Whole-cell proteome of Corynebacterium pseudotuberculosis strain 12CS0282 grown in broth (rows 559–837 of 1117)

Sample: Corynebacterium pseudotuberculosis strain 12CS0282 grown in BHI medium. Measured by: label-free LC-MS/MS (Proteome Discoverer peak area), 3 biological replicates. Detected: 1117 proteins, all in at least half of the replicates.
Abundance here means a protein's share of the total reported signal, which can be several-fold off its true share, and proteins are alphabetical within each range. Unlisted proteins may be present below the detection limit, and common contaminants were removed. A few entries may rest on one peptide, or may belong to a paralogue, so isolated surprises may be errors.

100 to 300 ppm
id,protein name
cp12CS0282_00022,putative oxidoreductase
cp12CS0282_00026,DNA protection during starvation protein
cp12CS0282_00038,Transcriptional regulatory protein LiaR
cp12CS0282_00045,Fatty acid metabolism regulator protein
cp12CS0282_00080,CCA-adding enzyme
cp12CS0282_00091,Ribosomal RNA small subunit methyltransferase G
cp12CS0282_00114,Fructose import ATP-binding protein FrcA
cp12CS0282_00130,Serine/threonine-protein kinase PknB
cp12CS0282_00151,hypothetical protein
cp12CS0282_00158,Vitamin B12 import ATP-binding protein BtuD
cp12CS0282_00176,hypothetical protein
cp12CS0282_00180,hypothetical protein
cp12CS0282_00186,DNA-3-methyladenine glycosylase 1
cp12CS0282_00188,hypothetical protein
cp12CS0282_00205,hypothetical protein
cp12CS0282_00216,Periplasmic zinc-binding protein TroA
cp12CS0282_00220,putative protein
cp12CS0282_00237,hypothetical protein
cp12CS0282_00252,Recombination protein RecR
cp12CS0282_00262,hypothetical protein
cp12CS0282_00270,putative phosphomannomutase
cp12CS0282_00302,hypothetical protein
cp12CS0282_00324,hypothetical protein
cp12CS0282_00325,hypothetical protein
cp12CS0282_00343,hypothetical protein
cp12CS0282_00359,Deoxyribose-phosphate aldolase
cp12CS0282_00382,Porphobilinogen deaminase
cp12CS0282_00383,Siroheme synthase
cp12CS0282_00387,Uroporphyrinogen decarboxylase
cp12CS0282_00392,Thiol-disulfide oxidoreductase ResA
cp12CS0282_00403,putative 2-succinylbenzoate--CoA ligase
cp12CS0282_00407,o-succinylbenzoate synthase
cp12CS0282_00471,putative protein
cp12CS0282_00487,50S ribosomal protein L30
cp12CS0282_00526,hypothetical protein
cp12CS0282_00537,hypothetical protein
cp12CS0282_00547,Oxygen regulatory protein NreC
cp12CS0282_00584,hypothetical protein
cp12CS0282_00601,hypothetical protein
cp12CS0282_00604,Catabolite control protein A
cp12CS0282_00619,N-acetylglucosaminyl-diphospho-decaprenol L-rhamnosyltransferase
cp12CS0282_00622,hypothetical protein
cp12CS0282_00629,Thymidylate kinase
cp12CS0282_00641,Small ribosomal subunit biogenesis GTPase RsgA
cp12CS0282_00649,hypothetical protein
cp12CS0282_00652,hypothetical protein
cp12CS0282_00656,ATP-dependent helicase/nuclease subunit A
cp12CS0282_00666,hypothetical protein
cp12CS0282_00690,Histidinol-phosphatase
cp12CS0282_00695,Cell division ATP-binding protein FtsE
cp12CS0282_00697,SsrA-binding protein
cp12CS0282_00699,Carbonic anhydrase 1
cp12CS0282_00700,putative ABC transporter solute-binding protein YclQ
cp12CS0282_00717,Transcriptional regulatory protein LiaR
cp12CS0282_00751,5-amino-6-(5-phospho-D-ribitylamino)uracil phosphatase YitU
cp12CS0282_00761,hypothetical protein
cp12CS0282_00762,Galactofuranosyltransferase GlfT2
cp12CS0282_00790,hypothetical protein
cp12CS0282_00798,Lysylphosphatidylglycerol biosynthesis bifunctional protein LysX
cp12CS0282_00803,Urease subunit beta
cp12CS0282_00813,hypothetical protein
cp12CS0282_00830,Protein GrpE
cp12CS0282_00866,hypothetical protein
cp12CS0282_00901,Vitamin B12 import ATP-binding protein BtuD
cp12CS0282_00909,Putative glutamate--cysteine ligase 2
cp12CS0282_00947,Betaine aldehyde dehydrogenase
cp12CS0282_00961,Carbonic anhydrase
cp12CS0282_00971,putative tRNA/rRNA methyltransferase
cp12CS0282_00976,Trehalose-6-phosphate synthase
cp12CS0282_00986,hypothetical protein
cp12CS0282_01009,Amidophosphoribosyltransferase
cp12CS0282_01012,tRNA-modifying protein YgfZ
cp12CS0282_01024,putative tRNA-dihydrouridine synthase
cp12CS0282_01047,16S/23S rRNA (cytidine-2'-O)-methyltransferase TlyA
cp12CS0282_01049,DNA repair protein RecN
cp12CS0282_01051,Copper transporter MctB
cp12CS0282_01059,ATP-dependent dethiobiotin synthetase BioD
cp12CS0282_01084,hypothetical protein
cp12CS0282_01085,putative HTH-type transcriptional regulator
cp12CS0282_01086,hypothetical protein
cp12CS0282_01092,ATP-dependent RNA helicase RhlE
cp12CS0282_01094,"1,4-dihydroxy-2-naphthoyl-CoA hydrolase"
cp12CS0282_01104,Polyprenol monophosphomannose synthase
cp12CS0282_01111,Precorrin-6A reductase
cp12CS0282_01112,Precorrin-4 C(11)-methyltransferase
cp12CS0282_01116,putative helicase HelY
cp12CS0282_01120,Protein PafB
cp12CS0282_01121,Pup--protein ligase
cp12CS0282_01123,Pup deamidase/depupylase
cp12CS0282_01130,Aspartate ammonia-lyase
cp12CS0282_01136,hypothetical protein
cp12CS0282_01141,Dihydroorotate dehydrogenase (quinone)
cp12CS0282_01146,"PEP-dependent dihydroxyacetone kinase, ADP-binding subunit DhaL"
cp12CS0282_01158,putative protein
cp12CS0282_01160,hypothetical protein
cp12CS0282_01163,hypothetical protein
cp12CS0282_01167,hypothetical protein
cp12CS0282_01180,hypothetical protein
cp12CS0282_01190,6-phosphogluconolactonase
cp12CS0282_01218,Dihydroorotase
cp12CS0282_01219,Aspartate carbamoyltransferase
cp12CS0282_01221,hypothetical protein
cp12CS0282_01229,Shikimate kinase
cp12CS0282_01232,Shikimate dehydrogenase (NADP(+))
cp12CS0282_01248,Acetyl-CoA:oxalate CoA-transferase
cp12CS0282_01256,Adenine phosphoribosyltransferase
cp12CS0282_01260,hypothetical protein
cp12CS0282_01261,Holliday junction ATP-dependent DNA helicase RuvB
cp12CS0282_01265,Acyl-CoA thioesterase 2
cp12CS0282_01268,8-amino-7-oxononanoate synthase
cp12CS0282_01275,Dye-decolorizing peroxidase
cp12CS0282_01315,hypothetical protein
cp12CS0282_01319,Glycerol-3-phosphate regulon repressor
cp12CS0282_01323,PTS system fructose-specific EIIABC component
cp12CS0282_01328,
cp12CS0282_01331,Diaminopimelate epimerase
cp12CS0282_01344,35 kDa protein
cp12CS0282_01361,4'-phosphopantetheinyl transferase Npt
cp12CS0282_01364,Bifunctional oligoribonuclease and PAP phosphatase NrnA
cp12CS0282_01377,"Hydrogenobyrinate a,c-diamide synthase"
cp12CS0282_01400,30S ribosomal protein S2
cp12CS0282_01427,putative protein
cp12CS0282_01432,Glycerate 3-kinase
cp12CS0282_01438,hypothetical protein
cp12CS0282_01441,Indole-3-glycerol phosphate synthase
cp12CS0282_01443,Phosphoribosyl-AMP cyclohydrolase
cp12CS0282_01445,putative inositol 1-monophosphatase ImpA
cp12CS0282_01447,Imidazole glycerol phosphate synthase subunit HisH
cp12CS0282_01455,hypothetical protein
cp12CS0282_01469,putative RNA pseudouridine synthase
cp12CS0282_01510,hypothetical protein
cp12CS0282_01514,Cytochrome bc1 complex Rieske iron-sulfur subunit
cp12CS0282_01551,hypothetical protein
cp12CS0282_01569,hypothetical protein
cp12CS0282_01576,Heme oxygenase
cp12CS0282_01583,Ribonuclease R
cp12CS0282_01587,putative aminotransferase
cp12CS0282_01589,putative low molecular weight protein-tyrosine-phosphatase
cp12CS0282_01605,DNA primase
cp12CS0282_01608,hypothetical protein
cp12CS0282_01609,Deoxyguanosinetriphosphate triphosphohydrolase-like protein
cp12CS0282_01611,hypothetical protein
cp12CS0282_01616,Zinc uptake regulation protein
cp12CS0282_01654,Proline iminopeptidase
cp12CS0282_01681,Glutamate 5-kinase
cp12CS0282_01683,50S ribosomal protein L27
cp12CS0282_01695,ATP-dependent Clp protease ATP-binding subunit ClpX
cp12CS0282_01703,hypothetical protein
cp12CS0282_01705,Ribose-5-phosphate isomerase B
cp12CS0282_01707,Aminopeptidase N
cp12CS0282_01777,hypothetical protein
cp12CS0282_01791,hypothetical protein
cp12CS0282_01799,Ornithine carbamoyltransferase
cp12CS0282_01854,Putative isochorismate synthase MenF
cp12CS0282_01858,Inosine-5'-monophosphate dehydrogenase
cp12CS0282_01859,3-isopropylmalate dehydrogenase
cp12CS0282_01884,Mycothiol acetyltransferase
cp12CS0282_01887,hypothetical protein
cp12CS0282_01889,DNA polymerase III PolC-type
cp12CS0282_01890,hypothetical protein
cp12CS0282_01905,Endonuclease NucS
cp12CS0282_01923,Homoserine kinase
cp12CS0282_01938,hypothetical protein
cp12CS0282_01958,Para-nitrobenzyl esterase
cp12CS0282_01979,Inactive dihydropteroate synthase 2
cp12CS0282_01998,Glutathione import ATP-binding protein GsiA
cp12CS0282_02023,"Fructose-1,6-bisphosphatase class 2"
cp12CS0282_02034,Pantothenate kinase
cp12CS0282_02066,hypothetical protein
cp12CS0282_02072,"1,4-dihydroxy-2-naphthoyl-CoA synthase"
cp12CS0282_02084,putative metal-dependent hydrolase TatD
cp12CS0282_02086,Ribosomal RNA small subunit methyltransferase I
cp12CS0282_02096,5-formyltetrahydrofolate cyclo-ligase
cp12CS0282_02099,hypothetical protein
cp12CS0282_02101,hypothetical protein
cp12CS0282_02112,Citrate lyase subunit beta-like protein
cp12CS0282_02118,Phosphoribosylglycinamide formyltransferase
cp12CS0282_02156,Putative acetyl-coenzyme A carboxylase carboxyl transferase subunit beta
cp12CS0282_02167,hypothetical protein
cp12CS0282_02169,hypothetical protein

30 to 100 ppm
id,protein name
cp12CS0282_00010,hypothetical protein
cp12CS0282_00018,Penicillin-binding protein 1A
cp12CS0282_00062,putative protein YiaX1
cp12CS0282_00067,Anthranilate synthase component 1
cp12CS0282_00070,Tryptophan biosynthesis protein TrpCF
cp12CS0282_00093,Membrane protein insertase YidC
cp12CS0282_00097,Chromosomal replication initiator protein DnaA
cp12CS0282_00102,hypothetical protein
cp12CS0282_00115,hypothetical protein
cp12CS0282_00131,Serine/threonine-protein kinase PknD
cp12CS0282_00196,hypothetical protein
cp12CS0282_00310,putative protein YpbG
cp12CS0282_00311,putative protein YqeY
cp12CS0282_00371,Sensory transduction protein regX3
cp12CS0282_00374,hypothetical protein
cp12CS0282_00449,30S ribosomal protein S12
cp12CS0282_00470,30S ribosomal protein S17
cp12CS0282_00490,Maltose/maltodextrin-binding protein
cp12CS0282_00552,D-methionine-binding lipoprotein MetQ
cp12CS0282_00553,hypothetical protein
cp12CS0282_00591,putative hydrolase YxeP
cp12CS0282_00618,Cell wall biosynthesis protein LcpA
cp12CS0282_00655,ATP-dependent DNA helicase Rep
cp12CS0282_00675,hypothetical protein
cp12CS0282_00696,Cell division protein FtsX
cp12CS0282_00727,Quinone reductase
cp12CS0282_00744,"2,3-bisphosphoglycerate-dependent phosphoglycerate mutase"
cp12CS0282_00745,hypothetical protein
cp12CS0282_00808,Urease accessory protein UreD
cp12CS0282_00831,Chaperone protein DnaJ 1
cp12CS0282_00837,Alcohol dehydrogenase
cp12CS0282_00893,hypothetical protein
cp12CS0282_00900,Putative 8-oxo-dGTP diphosphatase 3
cp12CS0282_00907,hypothetical protein
cp12CS0282_00922,hypothetical protein
cp12CS0282_00928,putative inactive lipase
cp12CS0282_00935,ATP-dependent zinc metalloprotease FtsH
cp12CS0282_00972,hypothetical protein
cp12CS0282_00998,Phosphoribosylaminoimidazole-succinocarboxamide synthase
cp12CS0282_01003,Phosphoribosylformylglycinamidine synthase subunit PurQ
cp12CS0282_01013,hypothetical protein
cp12CS0282_01072,hypothetical protein
cp12CS0282_01081,Protein translocase subunit SecA 2
cp12CS0282_01113,"Precorrin-6Y C(5,15)-methyltransferase [decarboxylating]"
cp12CS0282_01135,Methionine synthase
cp12CS0282_01139,Aldo-keto reductase IolS
cp12CS0282_01152,putative GTPase
cp12CS0282_01196,Putative sporulation transcription regulator WhiA
cp12CS0282_01197,Putative gluconeogenesis factor
cp12CS0282_01209,putative primosomal protein N'
cp12CS0282_01211,Coenzyme A biosynthesis bifunctional protein CoaBC
cp12CS0282_01220,Bifunctional protein PyrR
cp12CS0282_01233,Endolytic murein transglycosylase
cp12CS0282_01276,hypothetical protein
cp12CS0282_01288,Ribonuclease D
cp12CS0282_01321,Glucitol operon repressor
cp12CS0282_01325,F420-dependent glucose-6-phosphate dehydrogenase
cp12CS0282_01362,hypothetical protein
cp12CS0282_01370,hypothetical protein
cp12CS0282_01380,putative protein
cp12CS0282_01395,hypothetical protein
cp12CS0282_01420,Signal recognition particle receptor FtsY
cp12CS0282_01458,DNA polymerase III PolC-type
cp12CS0282_01460,hypothetical protein
cp12CS0282_01473,putative L-asparaginase
cp12CS0282_01507,1-acyl-sn-glycerol-3-phosphate acyltransferase
cp12CS0282_01508,Glucokinase
cp12CS0282_01584,Bifunctional protein
cp12CS0282_01597,Dihydroxyacetone phosphatase
cp12CS0282_01673,DegV domain-containing protein/cg2579
cp12CS0282_01688,Nucleoside diphosphate kinase
cp12CS0282_01704,hypothetical protein
cp12CS0282_01719,hypothetical protein
cp12CS0282_01737,Nicotinamidase/pyrazinamidase
cp12CS0282_01738,Heme-degrading monooxygenase HmoB
cp12CS0282_01757,Glutamate racemase
cp12CS0282_01778,hypothetical protein
cp12CS0282_01800,Acetylornithine aminotransferase
cp12CS0282_01801,Acetylglutamate kinase
cp12CS0282_01809,50S ribosomal protein L20
cp12CS0282_01836,putative protein
cp12CS0282_01838,Thiamine-monophosphate kinase
cp12CS0282_01842,putative 8-oxo-dGTP diphosphatase 1
cp12CS0282_01845,HTH-type transcriptional repressor AllR
cp12CS0282_01891,tRNA-specific 2-thiouridylase MnmA
cp12CS0282_01927,Glycolate permease GlcA
cp12CS0282_01950,Galactokinase
cp12CS0282_01982,"2,3,4,5-tetrahydropyridine-2,6-dicarboxylate N-succinyltransferase"
cp12CS0282_02051,Nucleoside triphosphate pyrophosphohydrolase
cp12CS0282_02053,Transcription-repair-coupling factor
cp12CS0282_02064,Putative monooxygenase
cp12CS0282_02065,Peptidyl-tRNA hydrolase
cp12CS0282_02071,hypothetical protein
cp12CS0282_02081,4-diphosphocytidyl-2-C-methyl-D-erythritol kinase
cp12CS0282_02082,Ribosomal RNA small subunit methyltransferase A
cp12CS0282_02100,hypothetical protein
cp12CS0282_02121,ATP-dependent DNA helicase UvrD1
cp12CS0282_02157,FK506-binding protein
cp12CS0282_02164,putative protein